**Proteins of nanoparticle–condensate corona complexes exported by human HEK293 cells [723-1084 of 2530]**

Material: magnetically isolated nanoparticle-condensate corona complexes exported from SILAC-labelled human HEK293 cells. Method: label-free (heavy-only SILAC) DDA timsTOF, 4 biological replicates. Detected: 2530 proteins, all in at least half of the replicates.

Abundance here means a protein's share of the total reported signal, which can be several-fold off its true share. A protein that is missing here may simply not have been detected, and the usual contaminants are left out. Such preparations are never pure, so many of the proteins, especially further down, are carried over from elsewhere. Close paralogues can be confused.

Replication protein A 32 kDa subunit (RPA2): 190 ppm; DNA replication licensing factor MCM4 (MCM4): 190 ppm; La-related protein 1 (LARP1): 190 ppm; NEDD8-conjugating enzyme Ubc12 (UBE2M): 190 ppm; Kinectin (KTN1): 190 ppm; Serine/threonine-protein phosphatase PP1-beta catalytic subunit (PPP1CB): 190 ppm; Endoplasmic reticulum resident protein 29 (ERP29): 190 ppm; CDGSH iron-sulfur domain-containing protein 1 (CISD1): 190 ppm; RuvB-like 1 (RUVBL1): 180 ppm; ATP-dependent RNA helicase DDX18 (DDX18): 180 ppm; NADH dehydrogenase [ubiquinone] 1 beta subcomplex subunit 9 (NDUFB9): 180 ppm; Epidermal growth factor-like protein 7 (EGFL7): 180 ppm; RNA-binding protein 42 (RBM42): 180 ppm; Mitochondrial amidoxime reducing component 2 (MTARC2): 180 ppm; Programmed cell death protein 6 (PDCD6): 180 ppm; 14-3-3 protein theta (YWHAQ): 180 ppm; Arginine--tRNA ligase, cytoplasmic (RARS1): 180 ppm; Dynein light chain 1, cytoplasmic (DYNLL1): 180 ppm; Serine/threonine-protein phosphatase 2A catalytic subunit alpha isoform (PPP2CA/PPP2CB): 180 ppm; Unconventional myosin-Ib (MYO1B): 180 ppm; Catechol O-methyltransferase (COMT): 180 ppm; V-type proton ATPase subunit d 1 (ATP6V0D1): 180 ppm; Large ribosomal subunit protein mL45 (MRPL45): 180 ppm; Translocation protein SEC63 homolog (SEC63): 180 ppm; MICOS complex subunit MIC19 (CHCHD3): 180 ppm; Survival motor neuron protein (SMN1): 180 ppm.
ATP synthase F(0) complex subunit e, mitochondrial (ATP5ME): 180 ppm; SAFB-like transcription modulator (SLTM): 180 ppm; Annexin A11 (ANXA11): 180 ppm; Signal recognition particle subunit SRP72 (SRP72): 180 ppm; Activator of 90 kDa heat shock protein ATPase homolog 1 (AHSA1): 180 ppm; Vitamin K epoxide reductase complex subunit 1 (VKORC1): 180 ppm; Cilia- and flagella-associated protein 20 (CFAP20): 180 ppm; Small ribosomal subunit protein eS12 (RPS12): 180 ppm; Syntaxin-8 (STX8): 180 ppm; Eukaryotic translation initiation factor 3 subunit G (EIF3G): 180 ppm; DDRGK domain-containing protein 1 (DDRGK1): 180 ppm; Inosine-5'-monophosphate dehydrogenase 2 (IMPDH2): 180 ppm; Cyclin-dependent kinase 11B (CDK11B/CDK11A): 180 ppm; CD276 antigen (CD276): 180 ppm; E3 ubiquitin-protein ligase UBR4 (UBR4): 180 ppm; Prolyl 4-hydroxylase subunit alpha-2 (P4HA2): 180 ppm; 26S proteasome non-ATPase regulatory subunit 3 (PSMD3): 170 ppm; Calcium/calmodulin-dependent protein kinase type II subunit delta (CAMK2D): 170 ppm; Protein unc-45 homolog A (UNC45A): 170 ppm; Histone-lysine N-methyltransferase 2A (KMT2A): 170 ppm; Programmed cell death 6-interacting protein (PDCD6IP): 170 ppm; Plasma membrane calcium-transporting ATPase 1 (ATP2B1): 170 ppm; Splicing factor 45 (RBM17): 170 ppm; Ribosome-binding protein 1 (RRBP1): 170 ppm; BOS complex subunit NCLN (NCLN): 170 ppm; Desmoglein-2 (DSG2): 170 ppm.
Serine palmitoyltransferase 1 (SPTLC1): 170 ppm; Mitochondrial inner membrane m-AAA protease component AFG3L2 (AFG3L2): 170 ppm; NADH dehydrogenase [ubiquinone] iron-sulfur protein 2, mitochondrial (NDUFS2): 170 ppm; Nucleolar transcription factor 1 (UBTF): 170 ppm; Double-stranded RNA-specific adenosine deaminase (ADAR): 170 ppm; Membrane-associated progesterone receptor component 2 (PGRMC2): 170 ppm; ATP-citrate synthase (ACLY): 170 ppm; Calcium homeostasis endoplasmic reticulum protein (CHERP): 170 ppm; Enoyl-CoA delta isomerase 2 (ECI2): 170 ppm; Mannosyl-oligosaccharide glucosidase (MOGS): 170 ppm; Large ribosomal subunit protein bL28m (MRPL28): 170 ppm; Pyrroline-5-carboxylate reductase 2 (PYCR2): 170 ppm; Metal cation symporter ZIP14 (SLC39A14): 170 ppm; Septin-2 (SEPTIN2): 170 ppm; GTPase KRas (KRAS): 170 ppm; Enoyl-CoA delta isomerase 1, mitochondrial (ECI1): 170 ppm; N-acetylgalactosaminyltransferase 7 (GALNT7): 170 ppm; Eukaryotic translation initiation factor 3 subunit C (EIF3C/EIF3CL): 170 ppm; ATP-binding cassette sub-family B member 10, mitochondrial (ABCB10): 170 ppm; T-complex protein 1 subunit epsilon (CCT5): 170 ppm; Cathepsin D (CTSD): 170 ppm; RNA-binding protein 26 (RBM26): 170 ppm; Versican core protein (VCAN): 170 ppm; ER membrane protein complex subunit 3 (EMC3): 170 ppm; Multiple myeloma tumor-associated protein 2 (MMTAG2): 170 ppm; Cytoskeleton-associated protein 5 (CKAP5): 170 ppm.
SRSF protein kinase 1 (SRPK1): 160 ppm; Heparan sulfate 2-O-sulfotransferase 1 (HS2ST1): 160 ppm; Cullin-associated NEDD8-dissociated protein 1 (CAND1): 160 ppm; Aspartate--tRNA ligase, cytoplasmic (DARS1): 160 ppm; Sec1 family domain-containing protein 1 (SCFD1): 160 ppm; Guanine nucleotide-binding protein subunit alpha-11 (GNA11): 160 ppm; Mitoguardin 1 (MIGA1): 160 ppm; Peptidyl-prolyl cis-trans isomerase G (PPIG): 160 ppm; PRA1 family protein 2 (PRAF2): 160 ppm; Isoleucine--tRNA ligase, cytoplasmic (IARS1): 160 ppm; General transcription factor II-I (GTF2I): 160 ppm; Neuroblast differentiation-associated protein AHNAK (AHNAK): 160 ppm; Tubulin beta-2B chain (TUBB2B): 160 ppm; Barrier-to-autointegration factor (BANF1): 160 ppm; Aldehyde dehydrogenase family 3 member A2 (ALDH3A2): 160 ppm; Alanine--tRNA ligase, mitochondrial (AARS2): 160 ppm; Receptor expression-enhancing protein 5 (REEP5): 160 ppm; Ras-related protein Rap-1A (RAP1A): 160 ppm; Casein kinase II subunit beta (CSNK2B): 160 ppm; Phosphoglycerate kinase 1 (PGK1): 160 ppm; Ribosomal protein uL30-like (RPL7L1): 160 ppm; Large ribosomal subunit protein mL63 (MRPL57): 160 ppm; Bifunctional phosphoribosylaminoimidazole carboxylase/phosphoribosylaminoimidazole succinocarboxamide synthetase (PAICS): 160 ppm; Probable rRNA-processing protein EBP2 (EBNA1BP2): 160 ppm; Coatomer subunit beta' (COPB2): 160 ppm; Calpain-2 catalytic subunit (CAPN2): 160 ppm.
Prostaglandin F2 receptor negative regulator (PTGFRN): 160 ppm; Annexin A7 (ANXA7): 160 ppm; Guanine nucleotide-binding protein subunit alpha-13 (GNA13): 160 ppm; Transferrin receptor protein 1 (TFRC): 160 ppm; Spliceosome RNA helicase DDX39B (DDX39B): 160 ppm; Laminin subunit gamma-1 (LAMC1): 160 ppm; NADH dehydrogenase [ubiquinone] flavoprotein 1, mitochondrial (NDUFV1): 160 ppm; Protein FAM98B (FAM98B): 150 ppm; Talin-1 (TLN1): 150 ppm; Core histone macro-H2A.2 (MACROH2A2): 150 ppm; Protein Niban 1 (NIBAN1): 150 ppm; PHD finger protein 6 (PHF6): 150 ppm; Cytochrome b-c1 complex subunit 6, mitochondrial (UQCRH): 150 ppm; Medium-chain specific acyl-CoA dehydrogenase, mitochondrial (ACADM): 150 ppm; U6 snRNA-associated Sm-like protein LSm4 (LSM4): 150 ppm; Transducin beta-like protein 2 (TBL2): 150 ppm; Caspase activity and apoptosis inhibitor 1 (CAAP1): 150 ppm; 6-phosphogluconate dehydrogenase, decarboxylating (PGD): 150 ppm; Focadhesin (FOCAD): 150 ppm; Stromal cell-derived factor 2-like protein 1 (SDF2L1): 150 ppm; Protein PML (PML): 150 ppm; RNA-binding protein 27 (RBM27): 150 ppm; Asparagine--tRNA ligase, cytoplasmic (NARS1): 150 ppm; Protein SET (SET/SETSIP): 150 ppm; Chloride intracellular channel protein 1 (CLIC1): 150 ppm; ARF GTPase-activating protein GIT1 (GIT1): 150 ppm.
Very-long-chain enoyl-CoA reductase (TECR): 150 ppm; Translocon-associated protein subunit alpha (SSR1): 150 ppm; Thioredoxin-related transmembrane protein 2 (TMX2): 150 ppm; Vesicle-associated membrane protein 8 (VAMP8): 150 ppm; Death-inducer obliterator 1 (DIDO1): 150 ppm; WW domain-binding protein 11 (WBP11): 150 ppm; Coatomer subunit beta (COPB1): 150 ppm; Probable serine carboxypeptidase CPVL (CPVL): 150 ppm; 7-dehydrocholesterol reductase (DHCR7): 150 ppm; Profilin-1 (PFN1): 150 ppm; Lysine--tRNA ligase (KARS1): 150 ppm; NAD kinase 2, mitochondrial (NADK2): 150 ppm; Ras-related GTP-binding protein D (RRAGD/RRAGC): 150 ppm; Double-strand-break repair protein rad21 homolog (RAD21): 150 ppm; Transducin beta-like protein 3 (TBL3): 150 ppm; Eukaryotic translation initiation factor 6 (EIF6): 150 ppm; Sodium-coupled neutral amino acid symporter 2 (SLC38A2): 150 ppm; RNA-binding protein 15 (RBM15): 150 ppm; GPI-anchor transamidase component PIGS (PIGS): 150 ppm; COP9 signalosome complex subunit 7a (COPS7A): 150 ppm; Squalene synthase (FDFT1): 150 ppm; Rab GDP dissociation inhibitor beta (GDI2): 150 ppm; Clusterin (CLU): 150 ppm; 3-hydroxyisobutyrate dehydrogenase, mitochondrial (HIBADH): 140 ppm; OCIA domain-containing protein 1 (OCIAD1): 140 ppm; 2',3'-cyclic-nucleotide 3'-phosphodiesterase (CNP): 140 ppm.
Eukaryotic translation initiation factor 3 subunit B (EIF3B): 140 ppm; Probable N-acetyltransferase 14 (NAT14): 140 ppm; Importin subunit alpha-5 (KPNA1): 140 ppm; Ataxin-2 (ATXN2): 140 ppm; Large ribosomal subunit protein uL4m (MRPL4): 140 ppm; Transmembrane protein 43 (TMEM43): 140 ppm; Tyrosine-protein phosphatase non-receptor type 1 (PTPN1): 140 ppm; NADH dehydrogenase [ubiquinone] 1 alpha subcomplex subunit 9, mitochondrial (NDUFA9): 140 ppm; Myelin protein zero-like protein 1 (MPZL1): 140 ppm; Coxsackievirus and adenovirus receptor (CXADR): 140 ppm; Cytochrome b5 (CYB5A): 140 ppm; Golgi pH regulator A (GPR89A/GPR89B): 140 ppm; Serine/arginine repetitive matrix protein 1 (SRRM1): 140 ppm; GTP-binding protein 4 (GTPBP4): 140 ppm; Pre-mRNA-processing factor 6 (PRPF6): 140 ppm; Replication factor C subunit 2 (RFC2): 140 ppm; ADP-ribosylation factor-like protein 1 (ARL1): 140 ppm; SWI/SNF-related matrix-associated actin-dependent regulator of chromatin subfamily B member 1 (SMARCB1): 140 ppm; 2-hydroxyacyl-CoA lyase 2 (ILVBL): 140 ppm; Eukaryotic translation initiation factor 3 subunit A (EIF3A): 140 ppm; Apoptotic chromatin condensation inducer in the nucleus (ACIN1): 140 ppm; Glutaredoxin-related protein 5, mitochondrial (GLRX5): 140 ppm; Carboxypeptidase D (CPD): 140 ppm; Coatomer subunit gamma-1 (COPG1): 140 ppm; DDB1- and CUL4-associated factor 7 (DCAF7): 140 ppm; Surfeit locus protein 4 (SURF4): 140 ppm.
Elongation factor 1-delta (EEF1D): 140 ppm; ERO1-like protein alpha (ERO1A): 140 ppm; Transmembrane emp24 domain-containing protein 5 (TMED5): 140 ppm; Adenylyl cyclase-associated protein 1 (CAP1): 140 ppm; Delta-1-pyrroline-5-carboxylate dehydrogenase, mitochondrial (ALDH4A1): 140 ppm; Syntenin-1 (SDCBP): 140 ppm; Microtubule-associated protein 1B (MAP1B): 140 ppm; PHD finger-like domain-containing protein 5A (PHF5A): 140 ppm; Proliferation-associated protein 2G4 (PA2G4): 140 ppm; THO complex subunit 1 (THOC1): 140 ppm; SUN domain-containing protein 2 (SUN2): 140 ppm; Torsin-1A-interacting protein 1 (TOR1AIP1): 140 ppm; SNW domain-containing protein 1 (SNW1): 140 ppm; Nuclear pore complex protein Nup133 (NUP133): 140 ppm; NADH dehydrogenase [ubiquinone] 1 alpha subcomplex assembly factor 3 (NDUFAF3): 130 ppm; 26S proteasome non-ATPase regulatory subunit 13 (PSMD13): 130 ppm; Regulator of microtubule dynamics protein 3 (RMDN3): 130 ppm; Serine-threonine kinase receptor-associated protein (STRAP): 130 ppm; Heme A synthase COX15 (COX15): 130 ppm; 26S proteasome regulatory subunit 8 (PSMC5): 130 ppm; Fibrillin-2 (FBN2): 130 ppm; Glucose-6-phosphate isomerase (GPI): 130 ppm; Aspartate--tRNA ligase, mitochondrial (DARS2): 130 ppm; Small ribosomal subunit protein uS5m (MRPS5): 130 ppm; Sphingosine-1-phosphate lyase 1 (SGPL1): 130 ppm; NADH dehydrogenase [ubiquinone] 1 beta subcomplex subunit 3 (NDUFB3): 130 ppm.
Sulfotransferase 1A1 (SULT1A1/SULT1A4/SULT1A3): 130 ppm; Tyrosine-protein kinase BAZ1B (BAZ1B): 130 ppm; Holocytochrome c-type synthase (HCCS): 130 ppm; Protein mago nashi homolog 2 (MAGOHB/MAGOH): 130 ppm; Heterochromatin protein 1-binding protein 3 (HP1BP3): 130 ppm; FAS-associated factor 2 (FAF2): 130 ppm; ADP-ribosylation factor 4 (ARF4): 130 ppm; H/ACA ribonucleoprotein complex subunit 3 (NOP10): 130 ppm; Ribosome biogenesis protein BOP1 (BOP1): 130 ppm; Isocitrate dehydrogenase [NAD] subunit gamma, mitochondrial (IDH3G): 130 ppm; Copine-3 (CPNE3): 130 ppm; NADH dehydrogenase [ubiquinone] 1 alpha subcomplex subunit 12 (NDUFA12): 130 ppm; Ribosome biogenesis regulatory protein homolog (RRS1): 130 ppm; Protein canopy homolog 2 (CNPY2): 130 ppm; Nuclear pore complex protein Nup88 (NUP88): 130 ppm; NADH dehydrogenase [ubiquinone] flavoprotein 2, mitochondrial (NDUFV2): 130 ppm; Filamin-B (FLNB): 130 ppm; Kinesin-1 heavy chain (KIF5B): 130 ppm; MICOS complex subunit MIC26 (APOO): 130 ppm; Mitochondrial glutamate carrier 1 (SLC25A22): 130 ppm; Serrate RNA effector molecule homolog (SRRT): 130 ppm; Clathrin light chain A (CLTA): 130 ppm; S-phase kinase-associated protein 1 (SKP1): 130 ppm; Unconventional myosin-Id (MYO1D): 130 ppm; Mitochondrial carrier homolog 1 (MTCH1): 130 ppm; Integrin alpha-5 (ITGA5): 130 ppm.
U4/U6.U5 small nuclear ribonucleoprotein 27 kDa protein (SNRNP27): 130 ppm; Protein YIF1B (YIF1B): 130 ppm; Nucleoporin NUP35 (NUP35): 130 ppm; 26S proteasome non-ATPase regulatory subunit 1 (PSMD1): 130 ppm; Pre-mRNA-splicing regulator WTAP (WTAP): 130 ppm; PC4 and SFRS1-interacting protein (PSIP1): 120 ppm; Heterogeneous nuclear ribonucleoprotein H2 (HNRNPH2): 120 ppm; FAST kinase domain-containing protein 2, mitochondrial (FASTKD2): 120 ppm; Synaptic vesicle membrane protein VAT-1 homolog (VAT1): 120 ppm; DnaJ homolog subfamily C member 3 (DNAJC3): 120 ppm; Isocitrate dehydrogenase [NADP], mitochondrial (IDH2): 120 ppm; Cyclin-dependent kinase 1 (CDK1): 120 ppm; 3'-5' RNA helicase YTHDC2 (YTHDC2): 120 ppm; Acyl-CoA 6-desaturase (FADS2): 120 ppm; Fibronectin (FN1): 120 ppm; Syntaxin-12 (STX12): 120 ppm; Cytochrome c oxidase assembly factor 3 homolog, mitochondrial (COA3): 120 ppm; ATP-dependent RNA helicase DHX8 (DHX8): 120 ppm; Stalled ribosome sensor GCN1 (GCN1): 120 ppm; Large ribosomal subunit protein mL38 (MRPL38): 120 ppm; ATP-dependent RNA helicase DDX19A (DDX19A): 120 ppm; Proliferation marker protein Ki-67 (MKI67): 120 ppm; Cold-inducible RNA-binding protein (CIRBP): 120 ppm; Mitochondrial adenyl nucleotide antiporter SLC25A24 (SLC25A24): 120 ppm; Polymerase delta-interacting protein 3 (POLDIP3): 120 ppm; Dynactin subunit 2 (DCTN2): 120 ppm.
Cyclin-K (CCNK): 120 ppm; E3 ubiquitin-protein ligase CHIP (STUB1): 120 ppm; E3 ubiquitin-protein ligase MARCHF5 (MARCHF5): 120 ppm; Large ribosomal subunit protein uL13m (MRPL13): 120 ppm; Polyadenylate-binding protein 4 (PABPC4): 120 ppm; Nuclear mitotic apparatus protein 1 (NUMA1): 120 ppm; Inhibitor of nuclear factor kappa-B kinase-interacting protein (IKBIP): 120 ppm; Ferrochelatase, mitochondrial (FECH): 120 ppm; Nucleoprotein TPR (TPR): 120 ppm; Solute carrier family 12 member 2 (SLC12A2): 120 ppm; Thioredoxin-related transmembrane protein 1 (TMX1): 120 ppm; Catenin delta-1 (CTNND1): 120 ppm; Protein kinase C alpha type (PRKCA): 120 ppm; Histone H1.0 (H1-0): 120 ppm; Guanine nucleotide-binding protein-like 1 (GNL1): 120 ppm; Threonine--tRNA ligase 1, cytoplasmic (TARS1): 120 ppm; Outer mitochondrial transmembrane helix translocase (ATAD1): 120 ppm; Heat shock protein 105 kDa (HSPH1): 120 ppm; Bifunctional methylenetetrahydrofolate dehydrogenase/cyclohydrolase, mitochondrial (MTHFD2): 120 ppm; Large ribosomal subunit protein uL24m (MRPL24): 120 ppm; Translational activator of cytochrome c oxidase 1 (TACO1): 120 ppm; Cyclin-T1 (CCNT1): 120 ppm; Protein FAM162A (FAM162A): 120 ppm; Annexin A1 (ANXA1): 120 ppm; Dynamin-2 (DNM2): 120 ppm; Mitochondrial import receptor subunit TOM5 homolog (TOMM5): 120 ppm.
Catenin beta-1 (CTNNB1): 120 ppm; Replication factor C subunit 4 (RFC4): 120 ppm; Stress-induced-phosphoprotein 1 (STIP1): 120 ppm; Fatty acyl-CoA reductase 1 (FAR1): 120 ppm; GTPase-activating protein and VPS9 domain-containing protein 1 (GAPVD1): 120 ppm; Tubulin beta-6 chain (TUBB6): 120 ppm; DnaJ homolog subfamily A member 3, mitochondrial (DNAJA3): 120 ppm; Membrane-bound acylglycerophosphatidylinositol O-acyltransferase MBOAT7 (MBOAT7): 120 ppm; RNA-binding protein Raly (RALY): 110 ppm; RRP15-like protein (RRP15): 110 ppm; Serine/threonine-protein phosphatase 2A 65 kDa regulatory subunit A alpha isoform (PPP2R1A): 110 ppm; AP-3 complex subunit mu-1 (AP3M1): 110 ppm; Metaxin-2 (MTX2): 110 ppm; Fructose-bisphosphate aldolase A (ALDOA): 110 ppm; Staphylococcal nuclease domain-containing protein 1 (SND1): 110 ppm; Small ubiquitin-related modifier 1 (SUMO1/SUMO1P1): 110 ppm; Integrin alpha-V (ITGAV): 110 ppm; Hedgehog-interacting protein (HHIP): 110 ppm; Double-stranded RNA-binding protein Staufen homolog 1 (STAU1): 110 ppm; MKI67 FHA domain-interacting nucleolar phosphoprotein (NIFK): 110 ppm; Procollagen galactosyltransferase 1 (COLGALT1): 110 ppm; Signal peptidase complex subunit 1 (SPCS1): 110 ppm; Succinate-semialdehyde dehydrogenase, mitochondrial (ALDH5A1): 110 ppm; DNA replication licensing factor MCM7 (MCM7): 110 ppm; Succinate--CoA ligase [ADP-forming] subunit beta, mitochondrial (SUCLA2): 110 ppm; Endoplasmic reticulum transmembrane helix translocase (ATP13A1): 110 ppm.
Eukaryotic translation initiation factor 3 subunit F (EIF3F): 110 ppm; Heterogeneous nuclear ribonucleoprotein H3 (HNRNPH3): 110 ppm; NADPH:adrenodoxin oxidoreductase, mitochondrial (FDXR): 110 ppm; S-adenosylmethionine synthase isoform type-2 (MAT2A): 110 ppm; Ribosome biogenesis protein BRX1 homolog (BRIX1): 110 ppm; Malate dehydrogenase, cytoplasmic (MDH1): 110 ppm; OCIA domain-containing protein 2 (OCIAD2): 110 ppm; Protein arginine N-methyltransferase 3 (PRMT3): 110 ppm; Zinc finger protein 277 (ZNF277): 110 ppm; Integrin alpha-2 (ITGA2): 110 ppm; Pre-rRNA-processing protein TSR1 homolog (TSR1): 110 ppm; Sideroflexin-3 (SFXN3): 110 ppm; Small ribosomal subunit protein mS39 (PTCD3): 110 ppm; Polypeptide N-acetylgalactosaminyltransferase 2 (GALNT2): 110 ppm; C-1-tetrahydrofolate synthase, cytoplasmic (MTHFD1): 110 ppm; Derlin-2 (DERL2): 110 ppm; Zinc finger RNA-binding protein (ZFR): 110 ppm; ATP-dependent RNA helicase DHX30 (DHX30): 110 ppm; Probable ATP-dependent RNA helicase DDX10 (DDX10): 110 ppm; NPC intracellular cholesterol transporter 1 (NPC1): 110 ppm; Signal recognition particle subunit SRP54 (SRP54): 110 ppm; Large ribosomal subunit protein mL49 (MRPL49): 110 ppm; RNA-binding protein 33 (RBM33): 110 ppm; Lysosomal protective protein (CTSA): 110 ppm; Mitotic checkpoint protein BUB3 (BUB3): 110 ppm; Sterol carrier protein 2 (SCP2): 110 ppm.
Mitochondrial import inner membrane translocase subunit Tim23 (TIMM23/TIMM23B): 110 ppm; Glutamine--tRNA ligase (QARS1): 110 ppm; Exportin-1 (XPO1): 110 ppm; Afadin (AFDN): 110 ppm; Heme oxygenase 2 (HMOX2): 110 ppm; Large ribosomal subunit protein eL38 (RPL38): 110 ppm; Hsp90 co-chaperone Cdc37 (CDC37): 110 ppm; Far upstream element-binding protein 3 (FUBP3): 110 ppm; General transcription factor 3C polypeptide 5 (GTF3C5): 110 ppm; Coatomer subunit epsilon (COPE): 110 ppm; Eukaryotic translation initiation factor 3 subunit K (EIF3K): 110 ppm; Ferritin light chain (FTL): 110 ppm; Actin-like protein 6A (ACTL6A): 110 ppm; tRNA methyltransferase 10 homolog C (TRMT10C): 110 ppm; 26S proteasome regulatory subunit 6B (PSMC4): 100 ppm; Mitogen-activated protein kinase 1 (MAPK1): 100 ppm; Nuclear migration protein nudC (NUDC): 100 ppm; Mitochondrial import receptor subunit TOM70 (TOMM70): 100 ppm; ATP-binding cassette sub-family F member 2 (ABCF2): 100 ppm; Isoleucine--tRNA ligase, mitochondrial (IARS2): 100 ppm; Transmembrane emp24 domain-containing protein 2 (TMED2): 100 ppm; Lysophosphatidylcholine acyltransferase 1 (LPCAT1): 100 ppm; Retinol dehydrogenase 14 (RDH14): 100 ppm; Aldehyde dehydrogenase X, mitochondrial (ALDH1B1): 100 ppm.